## Clip3 (CAP-GLY domain containing linker protein 3) in Rattus norvegicus

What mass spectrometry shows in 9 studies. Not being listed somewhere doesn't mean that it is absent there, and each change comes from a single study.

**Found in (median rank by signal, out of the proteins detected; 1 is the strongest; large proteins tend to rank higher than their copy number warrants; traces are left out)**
• frontal cortex | rank 2600 of 6700 (1 study)
• neurointermediate lobe of pituitary | rank 2900 of 7400 (2 studies)
• cortical neurons | rank 2500 of 4700 (1 study)
• cerebellum molecular layer | rank 2700 of 5100 (1 study)
• cerebellar white matter | rank 2900 of 4900 (1 study)
• hippocampus | rank 4200 of 8000 (3 studies, 3100 to 4200)
• trigeminal ganglion | rank 3400 of 4800 (1 study)

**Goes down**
• cultured cortical neurons of rat; Staufen2 knockdown vs control shRNA: 1.6x (n=4)